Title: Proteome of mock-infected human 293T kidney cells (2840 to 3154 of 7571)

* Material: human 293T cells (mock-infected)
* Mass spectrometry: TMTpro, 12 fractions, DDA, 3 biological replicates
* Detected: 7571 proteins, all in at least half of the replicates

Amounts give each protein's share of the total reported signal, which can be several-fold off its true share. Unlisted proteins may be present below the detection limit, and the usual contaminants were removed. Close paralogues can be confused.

rank	gene_name	protein	abundance (ppm)
2840	PPIE	Peptidyl-prolyl cis-trans isomerase E	46
2841	ZC3HC1	Zinc finger C3HC-type protein 1	45
2842	EIF4A2	Eukaryotic initiation factor 4A-II	45
2843	PI4KA	Phosphatidylinositol 4-kinase alpha	45
2844	ADISSP	Adipose-secreted signaling protein	45
2845	USP47	Ubiquitin carboxyl-terminal hydrolase 47	45
2846	ARID3B	AT-rich interactive domain-containing protein 3B	45
2847	BROX	BRO1 domain-containing protein BROX	45
2848	HSPA13	Heat shock 70 kDa protein 13	45
2849	TOMM7	Mitochondrial import receptor subunit TOM7 homolog	45
2850	QTRT2	Queuine tRNA-ribosyltransferase accessory subunit 2	45
2851	AFG2A	ATPase family gene 2 protein homolog A	45
2852	SRSF2	Serine/arginine-rich splicing factor 2	45
2853	PI4K2A	Phosphatidylinositol 4-kinase type 2-alpha	45
2854	GNB1	Guanine nucleotide-binding protein G(I)/G(S)/G(T) subunit beta-1	45
2855	MRPS25	Small ribosomal subunit protein mS25	45
2856	OGFR	Opioid growth factor receptor	45
2857	TWF2	Twinfilin-2	45
2858	UBR7	Putative E3 ubiquitin-protein ligase UBR7	45
2859	ZC3H8	Zinc finger CCCH domain-containing protein 8	45
2860	RAD18	E3 ubiquitin-protein ligase RAD18	45
2861	RAD23A	UV excision repair protein RAD23 homolog A	45
2862	SUN1	SUN domain-containing protein 1	45
2863	KIN	DNA/RNA-binding protein KIN17	45
2864	DCPS	m7GpppX diphosphatase	45
2865	NUP42	Nucleoporin NUP42	45
2866	TIA1	Cytotoxic granule associated RNA binding protein TIA1	45
2867	VPS4B	Vacuolar protein sorting-associated protein 4B	45
2868	PFDN4	Prefoldin subunit 4	45
2869	HIP1R	Huntingtin-interacting protein 1-related protein	45
2870	TTYH3	Protein tweety homolog 3	45
2871	DIP2B	Disco-interacting protein 2 homolog B	45
2872	MRPL41	Large ribosomal subunit protein mL41	44
2873	M6PR	Cation-dependent mannose-6-phosphate receptor	44
2874	ABHD14B	Putative protein-lysine deacylase ABHD14B	44
2875	PELO	Protein pelota homolog	44
2876	RAB6A	Ras-related protein Rab-6A	44
2877	HAX1	HCLS1-associated protein X-1	44
2878	MAEA	E3 ubiquitin-protein transferase MAEA	44
2879	PTBP3	Polypyrimidine tract-binding protein 3	44
2880	MRPS16	Small ribosomal subunit protein bS16m	44
2881	KPNA4	Importin subunit alpha-3	44
2882	NPTN	Neuroplastin	44
2883	ARFIP2	Arfaptin-2	44
2884	LAMTOR1	Ragulator complex protein LAMTOR1	44
2885	NOM1	Nucleolar MIF4G domain-containing protein 1	44
2886	IPO8	Importin-8	44
2887	PARL	Presenilin-associated rhomboid-like protein, mitochondrial	44
2888	BLVRB	Flavin reductase (NADPH)	44
2889	PCYT2	Ethanolamine-phosphate cytidylyltransferase	44
2890	CTH	Cystathionine gamma-lyase	44
2891	STX4	Syntaxin-4	44
2892	DDAH2	Putative hydrolase DDAH2	44
2893	TIMELESS	Protein timeless homolog	44
2894	BCOR	BCL-6 corepressor	44
2895	ERCC2	General transcription and DNA repair factor IIH helicase subunit XPD	44
2896	HEBP2	Heme-binding protein 2	44
2897	TGM2	Protein-glutamine gamma-glutamyltransferase 2	44
2898	STAM	Signal transducing adapter molecule 1	44
2899	RHOT2	Mitochondrial Rho GTPase 2	44
2900	MSTO1	Protein misato homolog 1	44
2901	KIAA2013	Uncharacterized protein KIAA2013	44
2902	OGFOD1	Prolyl 3-hydroxylase OGFOD1	44
2903	MPHOSPH6	M-phase phosphoprotein 6	44
2904	PTGR1	Prostaglandin reductase 1	43
2905	ABCB10	ATP-binding cassette sub-family B member 10, mitochondrial	43
2906	NKTR	NK-tumor recognition protein	43
2907	NGDN	Neuroguidin	43
2908	ZMYM2	Zinc finger MYM-type protein 2	43
2909	RNASEH2A	Ribonuclease H2 subunit A	43
2910	CNOT3	CCR4-NOT transcription complex subunit 3	43
2911	KLC2	Kinesin light chain 2	43
2912	ECD	Protein ecdysoneless homolog	43
2913	UQCRH	Cytochrome b-c1 complex subunit 6, mitochondrial	43
2914	KAT7	Histone acetyltransferase KAT7	43
2915	DNAJC21	DnaJ homolog subfamily C member 21	43
2916	TRAPPC3	Trafficking protein particle complex subunit 3	43
2917	RBPJ	Recombining binding protein suppressor of hairless	43
2918	RPS6KA1	Ribosomal protein S6 kinase alpha-1	43
2919	MORC2	ATPase MORC2	43
2920	LLPH	Protein LLP homolog	43
2921	ATP6AP1	V-type proton ATPase subunit S1	43
2922	ABRAXAS2	BRISC complex subunit Abraxas 2	43
2923	MSI1	RNA-binding protein Musashi homolog 1	43
2924	MIS18A	Protein Mis18-alpha	43
2925	RAB4A	Ras-related protein Rab-4A	43
2926	SERPINB1	Leukocyte elastase inhibitor	42
2927	UBE3C	Ubiquitin-protein ligase E3C	42
2928	TTC4	Tetratricopeptide repeat protein 4	42
2929	SAP30	Histone deacetylase complex subunit SAP30	42
2930	SWAP70	Switch-associated protein 70	42
2931	PSMG1	Proteasome assembly chaperone 1	42
2932	CHCHD6	MICOS complex subunit MIC25	42
2933	UBLCP1	Ubiquitin-like domain-containing CTD phosphatase 1	42
2934	BTAF1	TATA-binding protein-associated factor 172	42
2935	GCAT	2-amino-3-ketobutyrate coenzyme A ligase, mitochondrial	42
2936	CTSC	Dipeptidyl peptidase 1	42
2937	SAR1B	Small COPII coat GTPase SAR1B	42
2938	PRCC	Proline-rich protein PRCC	42
2939	ZNF48	Zinc finger protein 48	42
2940	TRAPPC5	Trafficking protein particle complex subunit 5	42
2941	GADD45GIP1	Large ribosomal subunit protein mL64	42
2942	GPAT4	Glycerol-3-phosphate acyltransferase 4	42
2943	MRPS6	Small ribosomal subunit protein bS6m	42
2944	LPCAT1	Lysophosphatidylcholine acyltransferase 1	42
2945	MOB4	MOB-like protein phocein	42
2946	TTK	Dual specificity protein kinase TTK	42
2947	SPATS2L	SPATS2-like protein	42
2948	NIBAN2	Protein Niban 2	42
2949	TIMM21	Mitochondrial import inner membrane translocase subunit Tim21	42
2950	ARL2	ADP-ribosylation factor-like protein 2	42
2951	CNOT2	CCR4-NOT transcription complex subunit 2	42
2952	ATRX	Transcriptional regulator ATRX	42
2953	NEFL	Neurofilament light polypeptide	42
2954	AURKB	Aurora kinase B	42
2955	ZC3H7B	Zinc finger CCCH domain-containing protein 7B	41
2956	KLC4	Kinesin light chain 4	41
2957	LARP7	La-related protein 7	41
2958	POLD3	DNA polymerase delta subunit 3	41
2959	DNPEP	Aspartyl aminopeptidase	41
2960	H1-4	Histone H1.4	41
2961	TRIP11	Thyroid receptor-interacting protein 11	41
2962	COG2	Conserved oligomeric Golgi complex subunit 2	41
2963	XPNPEP3	Xaa-Pro aminopeptidase 3	41
2964	MRPL47	Large ribosomal subunit protein uL29m	41
2965	OBSL1	Obscurin-like protein 1	41
2966	MAP2K3	Dual specificity mitogen-activated protein kinase kinase 3	41
2967	TASOR2	Protein TASOR 2	41
2968	MTO1	5-taurinomethyluridine-[tRNA] synthase subunit MTO1, mitochondrial	41
2969	TRIP6	Thyroid receptor-interacting protein 6	41
2970	CCDC43	Coiled-coil domain-containing protein 43	41
2971	UIMC1	BRCA1-A complex subunit RAP80	41
2972	CBX8	Chromobox protein homolog 8	41
2973	FAR1	Fatty acyl-CoA reductase 1	41
2974	PHF14	PHD finger protein 14	41
2975	LRWD1	Leucine-rich repeat and WD repeat-containing protein 1	41
2976	EXOC3	Exocyst complex component 3	41
2977	SEPHS1	Selenide, water dikinase 1	41
2978	C17orf75	Protein Njmu-R1	41
2979	ABHD12	Lysophosphatidylserine lipase ABHD12	41
2980	ST6GAL1	Beta-galactoside alpha-2,6-sialyltransferase 1	41
2981	HMGCR	3-hydroxy-3-methylglutaryl-coenzyme A reductase	41
2982	CCDC50	Coiled-coil domain-containing protein 50	40
2983	CDKAL1	Threonylcarbamoyladenosine tRNA methylthiotransferase	40
2984	ADAM10	Disintegrin and metalloproteinase domain-containing protein 10	40
2985	MTARC1	Mitochondrial amidoxime-reducing component 1	40
2986	CTDSPL2	CTD small phosphatase-like protein 2	40
2987	SZRD1	SUZ RNA-binding domain-containing	40
2988	DPF2	Zinc finger protein ubi-d4	40
2989	VPS13C	Intermembrane lipid transfer protein VPS13C	40
2990	IGF1R	Insulin-like growth factor 1 receptor	40
2991	RAB34	Ras-related protein Rab-34	40
2992	DERL1	Derlin-1	40
2993	LRRC41	Leucine-rich repeat-containing protein 41	40
2994	RDH13	Retinol dehydrogenase 13	40
2995	MKRN2	E3 ubiquitin-protein ligase makorin-2	40
2996	BCL2L13	Bcl-2-like protein 13	40
2997	CHAC2	Glutathione-specific gamma-glutamylcyclotransferase 2	40
2998	MARS2	Methionine--tRNA ligase, mitochondrial	40
2999	RCC1L	RCC1-like G exchanging factor-like protein	40
3000	OS9	Protein OS-9	40
3001	EXOC4	Exocyst complex component 4	40
3002	VPS52	Vacuolar protein sorting-associated protein 52 homolog	40
3003	MRI1	Methylthioribose-1-phosphate isomerase	40
3004	PTBP2	Polypyrimidine tract-binding protein 2	40
3005	MVK	Mevalonate kinase	40
3006	TMT1B	Thiol S-methyltransferase TMT1B	40
3007	WDR74	WD repeat-containing protein 74	40
3008	KIF14	Kinesin-like protein KIF14	40
3009	HGD	Homogentisate 1,2-dioxygenase	40
3010	IRF2BP1	Interferon regulatory factor 2-binding protein 1	40
3011	ZBTB10	Zinc finger and BTB domain-containing protein 10	40
3012	SMC6	Structural maintenance of chromosomes protein 6	40
3013	RNF213	E3 ubiquitin-protein ligase RNF213	40
3014	GRN	Progranulin	39
3015	BAIAP2L1	BAR/IMD domain-containing adapter protein 2-like 1	39
3016	SPAST	Spastin	39
3017	TMED5	Transmembrane emp24 domain-containing protein 5	39
3018	SNX9	Sorting nexin-9	39
3019	MRPL38	Large ribosomal subunit protein mL38	39
3020	UTP3	Something about silencing protein 10	39
3021	EXOC6	Exocyst complex component 6	39
3022	MPP2	MAGUK p55 subfamily member 2	39
3023	GPD1L	Glycerol-3-phosphate dehydrogenase 1-like protein	39
3024	POLR2C	DNA-directed RNA polymerase II subunit RPB3	39
3025	BDH2	Dehydrogenase/reductase SDR family member 6	39
3026	MRPL49	Large ribosomal subunit protein mL49	39
3027	VPS18	Vacuolar protein sorting-associated protein 18 homolog	39
3028	HMGN5	High mobility group nucleosome-binding domain-containing protein 5	39
3029	RABGAP1	Rab GTPase-activating protein 1	39
3030	LANCL2	LanC-like protein 2	39
3031	H2AC21	Histone H2A type 2-B	39
3032	NT5DC3	5'-nucleotidase domain-containing protein 3	39
3033	NT5E	5'-nucleotidase	39
3034	TMEM38B	Trimeric intracellular cation channel type B	39
3035	NAGK	N-acetyl-D-glucosamine kinase	39
3036	ZNF24	Zinc finger protein 24	39
3037	SLC29A1	Equilibrative nucleoside transporter 1	39
3038	CHCHD4	Mitochondrial intermembrane space import and assembly protein 40	39
3039	SACS	Sacsin	39
3040	WDR55	WD repeat-containing protein 55	39
3041	OSTC	Oligosaccharyltransferase complex subunit OSTC	39
3042	KMT2A	Histone-lysine N-methyltransferase 2A	39
3043	PEF1	Peflin	39
3044	PRPF38A	Pre-mRNA-splicing factor 38A	39
3045	SMC5	Structural maintenance of chromosomes protein 5	39
3046	LZTFL1	Leucine zipper transcription factor-like protein 1	39
3047	SEPTIN8	Septin-8	39
3048	PRKACA	cAMP-dependent protein kinase catalytic subunit alpha	39
3049	UBA5	Ubiquitin-like modifier-activating enzyme 5	38
3050	GEMIN2	Gem-associated protein 2	38
3051	SREK1	Splicing regulatory glutamine/lysine-rich protein 1	38
3052	LYN	Tyrosine-protein kinase Lyn	38
3053	KIFC1	Kinesin-like protein KIFC1	38
3054	CAMK1	Calcium/calmodulin-dependent protein kinase type 1	38
3055	ANK3	Ankyrin-3	38
3056	ARL1	ADP-ribosylation factor-like protein 1	38
3057	PDCD10	Programmed cell death protein 10	38
3058	BRD1	Bromodomain-containing protein 1	38
3059	RBM45	RNA-binding protein 45	38
3060	RREB1	Ras-responsive element-binding protein 1	38
3061	PKN1	Serine/threonine-protein kinase N1	38
3062	ZNF148	Zinc finger protein 148	38
3063	ANAPC2	Anaphase-promoting complex subunit 2	38
3064	GRK2	Beta-adrenergic receptor kinase 1	38
3065	FIS1	Mitochondrial fission 1 protein	38
3066	CMBL	Carboxymethylenebutenolidase homolog	38
3067	SULT1A1	Sulfotransferase 1A1	38
3068	GOLM2	Protein GOLM2	38
3069	USP19	Ubiquitin carboxyl-terminal hydrolase 19	38
3070	MGST1	Microsomal glutathione S-transferase 1	38
3071	RNF2	E3 ubiquitin-protein ligase RING2	38
3072	TWNK	Twinkle mtDNA helicase	38
3073	CCNB2	G2/mitotic-specific cyclin-B2	38
3074	CEP55	Centrosomal protein of 55 kDa	38
3075	SDCBP	Syntenin-1	38
3076	ERLEC1	Endoplasmic reticulum lectin 1	38
3077	SCAF8	SR-related and CTD-associated factor 8	38
3078	GFUS	GDP-L-fucose synthase	38
3079	SNCA	Alpha-synuclein	38
3080	FMC1	Protein FMC1 homolog	38
3081	HAUS6	HAUS augmin-like complex subunit 6	37
3082	MRPL27	Large ribosomal subunit protein bL27m	37
3083	EIF4E2	Eukaryotic translation initiation factor 4E type 2	37
3084	TACC1	Transforming acidic coiled-coil-containing protein 1	37
3085	NDUFS7	NADH dehydrogenase [ubiquinone] iron-sulfur protein 7, mitochondrial	37
3086	UBE2Q1	Ubiquitin-conjugating enzyme E2 Q1	37
3087	NEPRO	Nucleolus and neural progenitor protein	37
3088	NDUFB5	NADH dehydrogenase [ubiquinone] 1 beta subcomplex subunit 5, mitochondrial	37
3089	MRPS11	Small ribosomal subunit protein uS11m	37
3090	SMIM12	Small integral membrane protein 12	37
3091	SNTB1	Beta-1-syntrophin	37
3092	ARG2	Arginase-2, mitochondrial	37
3093	ARFGEF1	Brefeldin A-inhibited guanine nucleotide-exchange protein 1	37
3094	PRKCA	Protein kinase C alpha type	37
3095	FAM98A	Protein FAM98A	37
3096	LSM14A	Protein LSM14 homolog A	37
3097	NELFA	Negative elongation factor A	37
3098	MPC2	Mitochondrial pyruvate carrier 2	37
3099	CC2D1A	Coiled-coil and C2 domain-containing protein 1A	37
3100	ACYP1	Acylphosphatase-1	37
3101	SUMO4	Small ubiquitin-related modifier 4	37
3102	COG6	Conserved oligomeric Golgi complex subunit 6	37
3103	RPL26L1	Ribosomal protein uL24-like	37
3104	PCYT1A	Choline-phosphate cytidylyltransferase A	37
3105	RBM15B	Putative RNA-binding protein 15B	37
3106	QRICH1	Transcriptional regulator QRICH1	37
3107	GUF1	Translation factor GUF1, mitochondrial	37
3108	UCK2	Uridine-cytidine kinase 2	37
3109	DERA	Deoxyribose-phosphate aldolase	37
3110	RAB11FIP1	Rab11 family-interacting protein 1	37
3111	ARMC1	Armadillo repeat-containing protein 1	37
3112	GTF2E2	Transcription initiation factor IIE subunit beta	37
3113	MACROD1	ADP-ribose glycohydrolase MACROD1	37
3114	PEG10	Retrotransposon-derived protein PEG10	36
3115	CHD2	Chromodomain-helicase-DNA-binding protein 2	36
3116	GOLGA5	Golgin subfamily A member 5	36
3117	RPF1	Ribosome production factor 1	36
3118	MMGT1	ER membrane protein complex subunit 5	36
3119	SMPDL3B	Acid sphingomyelinase-like phosphodiesterase 3b	36
3120	TMEM106B	Transmembrane protein 106B	36
3121	PTPA	Serine/threonine-protein phosphatase 2A activator	36
3122	SMG1	Serine/threonine-protein kinase SMG1	36
3123	NECAP2	Adaptin ear-binding coat-associated protein 2	36
3124	NCAPD3	Condensin-2 complex subunit D3	36
3125	SPTY2D1	Protein SPT2 homolog	36
3126	CLU	Clusterin	36
3127	PCCA	Propionyl-CoA carboxylase alpha chain, mitochondrial	36
3128	PUM2	Pumilio homolog 2	36
3129	RCOR1	REST corepressor 1	36
3130	TBL1XR1	F-box-like/WD repeat-containing protein TBL1XR1	36
3131	GTF2H3	General transcription factor IIH subunit 3	36
3132	RABL3	Rab-like protein 3	36
3133	NSMCE3	Non-structural maintenance of chromosomes element 3 homolog	36
3134	ZNF687	Zinc finger protein 687	36
3135	MED14	Mediator of RNA polymerase II transcription subunit 14	36
3136	NELFCD	Negative elongation factor C/D	36
3137	ODR4	Protein odr-4 homolog	36
3138	PATL1	Protein PAT1 homolog 1	36
3139	BABAM1	BRISC and BRCA1-A complex member 1	36
3140	CDC20	Cell division cycle protein 20 homolog	36
3141	INCENP	Inner centromere protein	36
3142	MEN1	Menin	36
3143	GFM2	Ribosome-releasing factor 2, mitochondrial	35
3144	DAXX	Death domain-associated protein 6	35
3145	HARS2	Histidine--tRNA ligase, mitochondrial	35
3146	HACD2	Very-long-chain (3R)-3-hydroxyacyl-CoA dehydratase 2	35
3147	BICD2	Protein bicaudal D homolog 2	35
3148	VPS33A	Vacuolar protein sorting-associated protein 33A	35
3149	PPP3CA	Protein phosphatase 3 catalytic subunit alpha	35
3150	KNTC1	Kinetochore-associated protein 1	35
3151	TPP1	Tripeptidyl-peptidase 1	35
3152	NDUFAF3	NADH dehydrogenase [ubiquinone] 1 alpha subcomplex assembly factor 3	35
3153	ABLIM1	Actin-binding LIM protein 1	35
3154	PTRHD1	Putative peptidyl-tRNA hydrolase PTRHD1	35